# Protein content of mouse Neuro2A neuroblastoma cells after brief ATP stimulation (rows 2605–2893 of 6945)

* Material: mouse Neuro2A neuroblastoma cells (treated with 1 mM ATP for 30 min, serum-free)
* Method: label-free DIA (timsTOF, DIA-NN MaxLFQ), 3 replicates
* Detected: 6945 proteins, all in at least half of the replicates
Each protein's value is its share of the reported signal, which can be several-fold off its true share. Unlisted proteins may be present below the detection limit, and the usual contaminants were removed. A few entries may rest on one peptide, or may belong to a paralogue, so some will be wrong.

| Gene | Description | Amount (ppm) |
| --- | --- | --- |
| Cstf1 | Cleavage stimulation factor subunit 1 | 50 |
| Ampd3 | AMP deaminase 3 | 50 |
| Mdc1 | Mediator of DNA damage checkpoint protein 1 | 50 |
| Exoc8 | Exocyst complex component 8 | 50 |
| Slc35b2 | Adenosine 3'-phospho 5'-phosphosulfate transporter 1 | 50 |
| Lrrfip2 | Leucine-rich repeat flightless-interacting protein 2 | 50 |
| Uba3 | NEDD8-activating enzyme E1 catalytic subunit | 50 |
| Bmi1 | Polycomb complex protein BMI-1 | 50 |
| Orc3 | Origin recognition complex subunit 3 | 50 |
| Ndc1 | Nucleoporin NDC1 | 50 |
| Gnl1 | Guanine nucleotide-binding protein-like 1 | 50 |
| Adar | Double-stranded RNA-specific adenosine deaminase | 50 |
| Ndufa7 | NADH dehydrogenase [ubiquinone] 1 alpha subcomplex subunit 7 | 50 |
| Gorasp1 | Golgi reassembly-stacking protein 1 | 50 |
| Naa35 | N-alpha-acetyltransferase 35, NatC auxiliary subunit | 50 |
| Aup1 | Lipid droplet-regulating VLDL assembly factor AUP1 | 50 |
| Cyp20a1 | Cytochrome P450 20A1 | 50 |
| Acss2 | Acetyl-coenzyme A synthetase, cytoplasmic | 50 |
| Gmfb | Glia maturation factor beta | 50 |
| Ctsa | Lysosomal protective protein | 49 |
| Ppp3cb | Serine/threonine-protein phosphatase 2B catalytic subunit beta isoform | 49 |
| Sel1l | Protein sel-1 homolog 1 | 49 |
| Tssc4 | U5 small nuclear ribonucleoprotein TSSC4 | 49 |
| Tsen15 | tRNA-splicing endonuclease subunit Sen15 | 49 |
| Mccc1 | Methylcrotonoyl-CoA carboxylase subunit alpha, mitochondrial | 49 |
| Ufsp2 | Ufm1-specific protease 2 | 49 |
| Nol7 | U3 small nucleolar RNA-associated protein NOL7 | 49 |
| Scamp4 | Secretory carrier-associated membrane protein 4 | 49 |
| Zw10 | Centromere/kinetochore protein zw10 homolog | 49 |
| Mpg | DNA-3-methyladenine glycosylase | 49 |
| Incenp | Inner centromere protein | 49 |
| Usp8 | Ubiquitin carboxyl-terminal hydrolase 8 | 49 |
| Hibadh | 3-hydroxyisobutyrate dehydrogenase, mitochondrial | 49 |
| Esyt2 | Extended synaptotagmin-2 | 49 |
| Dnajc5 | DnaJ homolog subfamily C member 5 | 49 |
| Itga6 | Integrin alpha-6 | 49 |
| Wdr33 | pre-mRNA 3' end processing protein WDR33 | 49 |
| Endog | Endonuclease G, mitochondrial | 49 |
| Sri | Sorcin | 49 |
| Pus1 | Pseudouridylate synthase 1 homolog | 49 |
| Gnpat | Dihydroxyacetone phosphate acyltransferase | 49 |
| Pigt | GPI-anchor transamidase component PIGT | 49 |
| Fbxw8 | F-box/WD repeat-containing protein 8 | 49 |
| Mmgt1 | ER membrane protein complex subunit 5 | 49 |
| Cd9 | CD9 antigen | 49 |
| Cnot6l | CCR4-NOT transcription complex subunit 6-like | 49 |
| Cmas | N-acylneuraminate cytidylyltransferase | 49 |
| Jup | Junction plakoglobin | 49 |
| Asrgl1 | Isoaspartyl peptidase/L-asparaginase | 49 |
| Fsd1 | Fibronectin type III and SPRY domain-containing protein 1 | 49 |
| Armc8 | Armadillo repeat-containing protein 8 | 48 |
| Pole | DNA polymerase epsilon catalytic subunit A | 48 |
| Mrps14 | Small ribosomal subunit protein uS14m | 48 |
| Dcaf7 | DDB1- and CUL4-associated factor 7 | 48 |
| Ints1 | Integrator complex subunit 1 | 48 |
| Elp5 | Elongator complex protein 5 | 48 |
| Trim33 | E3 ubiquitin-protein ligase TRIM33 | 48 |
| Sepsecs | O-phosphoseryl-tRNA(Sec) selenium transferase | 48 |
| Sun2 | SUN domain-containing protein 2 | 48 |
| Marchf5 | E3 ubiquitin-protein ligase MARCHF5 | 48 |
| Brap | BRCA1-associated protein | 48 |
| Lrrc57 | Leucine-rich repeat-containing protein 57 | 48 |
| Cmtr1 | Cap-specific mRNA (nucleoside-2'-O-)-methyltransferase 1 | 48 |
| Tmem14c | Transmembrane protein 14C | 48 |
| Slc39a6 | Zinc transporter ZIP6 | 48 |
| Elmo2 | Engulfment and cell motility protein 2 | 48 |
| Txnl4a | Thioredoxin-like protein 4A | 48 |
| Exosc5 | Exosome complex component RRP46 | 48 |
| Shcbp1 | SHC SH2 domain-binding protein 1 | 48 |
| Hmgn1 | Non-histone chromosomal protein HMG-14 | 48 |
| Chrna4 | Neuronal acetylcholine receptor subunit alpha-4 | 48 |
| Mrpl43 | Large ribosomal subunit protein mL43 | 48 |
| Pdlim3 | PDZ and LIM domain protein 3 | 48 |
| Sec11c | Signal peptidase complex catalytic subunit SEC11C | 48 |
| Hpdl | 4-hydroxyphenylpyruvate dioxygenase-like protein | 48 |
| Tfip11 | Tuftelin-interacting protein 11 | 48 |
| Nptn | Neuroplastin | 48 |
| Sumo3 | Small ubiquitin-related modifier 3 | 47 |
| Foxp1 | Forkhead box protein P1 | 47 |
| Slc9a3r1 |  | 47 |
| Afg3l2 | Mitochondrial inner membrane m-AAA protease component AFG3L2 | 47 |
| Mrpl2 | Large ribosomal subunit protein uL2m | 47 |
| Chchd6 | MICOS complex subunit Mic25 | 47 |
| Mrpl51 | Large ribosomal subunit protein mL51 | 47 |
| Ubr1 | E3 ubiquitin-protein ligase UBR1 | 47 |
| Rab3gap1 | Rab3 GTPase-activating protein catalytic subunit | 47 |
| Flii | Protein flightless-1 homolog | 47 |
| Sfswap | Splicing factor, suppressor of white-apricot homolog | 47 |
| Cpne1 | Copine-1 | 47 |
| IntS13 | Integrator complex subunit 13 | 47 |
| Ndufb11 | NADH dehydrogenase [ubiquinone] 1 beta subcomplex subunit 11, mitochondrial | 47 |
| Epb41l3 | Band 4.1-like protein 3 | 47 |
| Map2k2 | Dual specificity mitogen-activated protein kinase kinase 2 | 47 |
| Lemd3 | Inner nuclear membrane protein Man1 | 47 |
| Cmbl | Carboxymethylenebutenolidase homolog | 47 |
| Utp3 | Something about silencing protein 10 | 47 |
| Stat2 | Signal transducer and activator of transcription 2 | 47 |
| Leo1 | RNA polymerase-associated protein LEO1 | 47 |
| Wdr74 | WD repeat-containing protein 74 | 47 |
| Ube2g2 | Ubiquitin-conjugating enzyme E2 G2 | 47 |
| Ndufaf4 | NADH dehydrogenase [ubiquinone] 1 alpha subcomplex assembly factor 4 | 47 |
| Mtmr9 | Myotubularin-related protein 9 | 47 |
| Jpt1 | Jupiter microtubule associated homolog 1 | 47 |
| Etnppl | Ethanolamine-phosphate phospho-lyase | 47 |
| Banf1 | Barrier-to-autointegration factor | 47 |
| Tmem106b | Transmembrane protein 106B | 47 |
| Trmt1l | tRNA (guanine(27)-N(2))-dimethyltransferase | 47 |
| Sult4a1 | Sulfotransferase 4A1 | 47 |
| Hsd17b11 | Estradiol 17-beta-dehydrogenase 11 | 47 |
| Msh2 | DNA mismatch repair protein Msh2 | 47 |
| Ppm1b | Protein phosphatase 1B | 46 |
| Lpcat4 | Lysophospholipid acyltransferase LPCAT4 | 46 |
| Mfn2 | Mitofusin-2 | 46 |
| Asb6 | Ankyrin repeat and SOCS box protein 6 | 46 |
| Fastkd2 | FAST kinase domain-containing protein 2, mitochondrial | 46 |
| Selenon | Selenoprotein N | 46 |
| Lias | Lipoyl synthase, mitochondrial | 46 |
| Tbpl1 | TATA box-binding protein-like 1 | 46 |
| Chmp2a | Charged multivesicular body protein 2a | 46 |
| Cwc22 | Pre-mRNA-splicing factor CWC22 homolog | 46 |
| Myo1b | Unconventional myosin-Ib | 46 |
| Wdr76 | WD repeat-containing protein 76 | 46 |
| Ubr5 | E3 ubiquitin-protein ligase UBR5 | 46 |
| Exoc4 | Exocyst complex component 4 | 46 |
| Lamc1 | Laminin subunit gamma-1 | 46 |
| Ppp6r3 | Serine/threonine-protein phosphatase 6 regulatory subunit 3 | 46 |
| Cpne3 | Copine-3 | 46 |
| Bcap29 | B-cell receptor-associated protein 29 | 46 |
| Lsm8 | U6 snRNA-associated Sm-like protein LSm8 | 46 |
| Acsl5 | Long-chain-fatty-acid--CoA ligase 5 | 46 |
| Cbr3 | Carbonyl reductase [NADPH] 3 | 46 |
| Cask | Peripheral plasma membrane protein CASK | 46 |
| Bnip1 | Vesicle transport protein SEC20 | 46 |
| Tars2 | Threonine--tRNA ligase, mitochondrial | 46 |
| Spin1 | Spindlin-1 | 46 |
| Ppp1r18 | Phostensin | 46 |
| Ptpn23 | Tyrosine-protein phosphatase non-receptor type 23 | 46 |
| Ccnt1 | Cyclin-T1 | 45 |
| Galk2 | N-acetylgalactosamine kinase | 45 |
| Prkcb | Protein kinase C beta type | 45 |
| Cdc23 | Cell division cycle protein 23 homolog | 45 |
| Mettl16 | RNA N(6)-adenosine-methyltransferase METTL16 | 45 |
| Dus3l | tRNA-dihydrouridine(47) synthase [NAD(P)(+)]-like | 45 |
| Thumpd3 | tRNA (guanine(6)-N(2))-methyltransferase THUMP3 | 45 |
| Poglut1 | Protein O-glucosyltransferase 1 | 45 |
| Ascc1 | Activating signal cointegrator 1 complex subunit 1 | 45 |
| Alg2 | Alpha-1,3/1,6-mannosyltransferase ALG2 | 45 |
| Clvs1 | Clavesin-1 | 45 |
| Polr2g | DNA-directed RNA polymerase II subunit RPB7 | 45 |
| Ntpcr | Cancer-related nucleoside-triphosphatase homolog | 45 |
| Washc4 | WASH complex subunit 4 | 45 |
| Hdgfl2 | Hepatoma-derived growth factor-related protein 2 | 45 |
| Impa2 | Inositol monophosphatase 2 | 45 |
| Txnrd2 | Thioredoxin reductase 2, mitochondrial | 45 |
| Cul4b | Cullin-4B | 45 |
| Rcor3 | REST corepressor 3 | 45 |
| Dennd10 | DENN domain-containing protein 10 | 45 |
| Adprs | ADP-ribosylhydrolase ARH3 | 45 |
| Vps16 | Vacuolar protein sorting-associated protein 16 homolog | 45 |
| Tial1 | Nucleolysin TIAR | 45 |
| Dhrs7 | Dehydrogenase/reductase SDR family member 7 | 45 |
| Tubgcp3 | Gamma-tubulin complex component 3 | 45 |
| Gosr1 | Golgi SNAP receptor complex member 1 | 45 |
| Ctr9 | RNA polymerase-associated protein CTR9 homolog | 45 |
| Arfgap2 | ADP-ribosylation factor GTPase-activating protein 2 | 45 |
| Ncbp2 | Nuclear cap-binding protein subunit 2 | 45 |
| Taf12 | Transcription initiation factor TFIID subunit 12 | 45 |
| Plcb3 | 1-phosphatidylinositol 4,5-bisphosphate phosphodiesterase beta-3 | 44 |
| Syt6 | Synaptotagmin-6 | 44 |
| Nfs1 | Cysteine desulfurase | 44 |
| Cybc1 | Cytochrome b-245 chaperone 1 | 44 |
| Kntc1 | Kinetochore-associated protein 1 | 44 |
| Vwa3a | von Willebrand factor A domain-containing protein 3A | 44 |
| Phf23 | PHD finger protein 23 | 44 |
| Vps4a | Vacuolar protein sorting-associated protein 4A | 44 |
| Bcor | BCL-6 corepressor | 44 |
| Strn | Striatin | 44 |
| Tonsl | Tonsoku-like protein | 44 |
| Stk24 | Serine/threonine-protein kinase 24 | 44 |
| Pmvk | Phosphomevalonate kinase | 44 |
| Timm13 | Mitochondrial import inner membrane translocase subunit Tim13 | 44 |
| Zc3hc1 | Zinc finger C3HC-type protein 1 | 44 |
| Cnpy3 | Protein canopy homolog 3 | 44 |
| Mapk14 | Mitogen-activated protein kinase 14 | 44 |
| Slc12a9 | Solute carrier family 12 member 9 | 44 |
| Prc1 | Protein regulator of cytokinesis 1 | 44 |
| Anln | Anillin | 44 |
| Yipf4 | Protein YIPF4 | 44 |
| Gstm2 | Glutathione S-transferase Mu 2 | 44 |
| Sf3b5 | Splicing factor 3B subunit 5 | 44 |
| Fam114a2 | Protein FAM114A2 | 44 |
| Odr4 | Protein odr-4 homolog | 44 |
| Timmdc1 | Complex I assembly factor TIMMDC1, mitochondrial | 44 |
| Lyplal1 | Lysophospholipase-like protein 1 | 44 |
| Stx16 | Syntaxin-16 | 44 |
| Mettl26 | Methyltransferase-like 26 | 44 |
| Cthrc1 | Collagen triple helix repeat-containing protein 1 | 44 |
| Maip1 | m-AAA protease-interacting protein 1, mitochondrial | 44 |
| Rab3gap2 | Rab3 GTPase-activating protein non-catalytic subunit | 44 |
| Gnaq | Guanine nucleotide-binding protein G(q) subunit alpha | 44 |
| Fcsk | L-fucose kinase | 44 |
| Adam9 | Disintegrin and metalloproteinase domain-containing protein 9 | 44 |
| Dock7 | Dedicator of cytokinesis protein 7 | 44 |
| Gpsm1 | G-protein-signaling modulator 1 | 44 |
| Gusb | Beta-glucuronidase | 44 |
| Mterf3 | Transcription termination factor 3, mitochondrial | 44 |
| Ears2 | Nondiscriminating glutamyl-tRNA synthetase EARS2, mitochondrial | 44 |
| Ddx10 | Probable ATP-dependent RNA helicase DDX10 | 44 |
| Sra1 | Steroid receptor RNA activator 1 | 43 |
| Vps51 | Vacuolar protein sorting-associated protein 51 homolog | 43 |
| Pacs1 | Phosphofurin acidic cluster sorting protein 1 | 43 |
| Arhgef7 | Rho guanine nucleotide exchange factor 7 | 43 |
| Aldh6a1 | Methylmalonate-semialdehyde/malonate-semialdehyde dehydrogenase [acylating], mitochondrial | 43 |
| Ctc1 | CST complex subunit CTC1 | 43 |
| Prrc1 | Protein PRRC1 | 43 |
| Mlst8 | Target of rapamycin complex subunit LST8 | 43 |
| Mmut | Methylmalonyl-CoA mutase, mitochondrial | 43 |
| Mnat1 | CDK-activating kinase assembly factor MAT1 | 43 |
| Ubr2 | E3 ubiquitin-protein ligase UBR2 | 43 |
| RtcA | RNA 3'-terminal phosphate cyclase | 43 |
| Otud6b | Deubiquitinase OTUD6B | 43 |
| Il10rb | Interleukin-10 receptor subunit beta | 43 |
| Ltn1 | E3 ubiquitin-protein ligase listerin | 43 |
| Thoc6 | THO complex subunit 6 homolog | 43 |
| Mrm3 | rRNA methyltransferase 3, mitochondrial | 43 |
| Chrac1 | Chromatin accessibility complex protein 1 | 43 |
| Rab4a | Ras-related protein Rab-4A | 43 |
| Smpd4 | Sphingomyelin phosphodiesterase 4 | 43 |
| Aen | Apoptosis-enhancing nuclease | 43 |
| Dhrs1 | Dehydrogenase/reductase SDR family member 1 | 43 |
| Anapc2 | Anaphase-promoting complex subunit 2 | 43 |
| Paip1 | Polyadenylate-binding protein-interacting protein 1 | 43 |
| Ints3 | Integrator complex subunit 3 | 43 |
| Reps1 | RalBP1-associated Eps domain-containing protein 1 | 43 |
| Acot13 | Acyl-coenzyme A thioesterase 13 | 43 |
| Ddx20 | Probable ATP-dependent RNA helicase DDX20 | 43 |
| Gnpda1 | Glucosamine-6-phosphate deaminase 1 | 42 |
| Ubxn2b | UBX domain-containing protein 2B | 42 |
| Palm | Paralemmin-1 | 42 |
| Ubl7 | Ubiquitin-like protein 7 | 42 |
| Alkbh5 | RNA demethylase ALKBH5 | 42 |
| Fn3krp | Ketosamine-3-kinase | 42 |
| Sec16a | Protein transport protein Sec16A | 42 |
| Diaph1 | Protein diaphanous homolog 1 | 42 |
| Champ1 | Chromosome alignment-maintaining phosphoprotein 1 | 42 |
| Stk39 | STE20/SPS1-related proline-alanine-rich protein kinase | 42 |
| Stx1a | Syntaxin-1A | 42 |
| Stam | Signal transducing adapter molecule 1 | 42 |
| Rab39b | Ras-related protein Rab-39B | 42 |
| Smndc1 | Survival of motor neuron-related-splicing factor 30 | 42 |
| Gprasp1 | G-protein coupled receptor-associated sorting protein 1 | 42 |
| Niban1 | Protein Niban 1 | 42 |
| Ctcf | Transcriptional repressor CTCF | 42 |
| Alg9 | Alpha-1,2-mannosyltransferase ALG9 | 42 |
| Napb | Beta-soluble NSF attachment protein | 42 |
| Cip2a | Protein CIP2A | 42 |
| Hdhd3 | Haloacid dehalogenase-like hydrolase domain-containing protein 3 | 42 |
| Synj1 | Synaptojanin-1 | 42 |
| Pold2 | DNA polymerase delta subunit 2 | 42 |
| Exog | Nuclease EXOG, mitochondrial | 42 |
| Tcaf1 | TRPM8 channel-associated factor 1 | 42 |
| Cog1 | Conserved oligomeric Golgi complex subunit 1 | 42 |
| Kif23 | Kinesin-like protein KIF23 | 42 |
| Ttk | Dual specificity protein kinase TTK | 42 |
| Exoc3 | Exocyst complex component 3 | 42 |
| Anapc5 | Anaphase-promoting complex subunit 5 | 42 |
| Pcyt2 | Ethanolamine-phosphate cytidylyltransferase | 42 |
| Nit2 | Omega-amidase NIT2 | 42 |
| Nek9 | Serine/threonine-protein kinase Nek9 | 42 |
| Atox1 | Copper transport protein ATOX1 | 42 |
| Tmed1 | Transmembrane emp24 domain-containing protein 1 | 42 |
| Rbm33 | RNA-binding protein 33 | 42 |
| Rbbp5 | Retinoblastoma-binding protein 5 | 41 |
| Chek1 | Serine/threonine-protein kinase Chk1 | 41 |
| Ppp4r1 | Serine/threonine-protein phosphatase 4 regulatory subunit 1 | 41 |
| Commd10 | COMM domain-containing protein 10 | 41 |
| Chga | Chromogranin-A | 41 |
| Morc3 | MORC family CW-type zinc finger protein 3 | 41 |
| Ehmt2 | Histone-lysine N-methyltransferase EHMT2 | 41 |
| Gtf2e2 | General transcription factor IIE subunit 2 | 41 |
| Mtrr | Methionine synthase reductase | 41 |
| Uap1 | UDP-N-acetylhexosamine pyrophosphorylase | 41 |
| Ythdf3 | YTH domain-containing family protein 3 | 41 |
| Lzic | Protein LZIC | 41 |
| Cdkn2a |  | 41 |
| Rmnd1 | Required for meiotic nuclear division protein 1 homolog | 41 |
| Aak1 | AP2-associated protein kinase 1 | 41 |
| Cirbp | Cold-inducible RNA-binding protein | 41 |
| Gpam | Glycerol-3-phosphate acyltransferase 1, mitochondrial | 41 |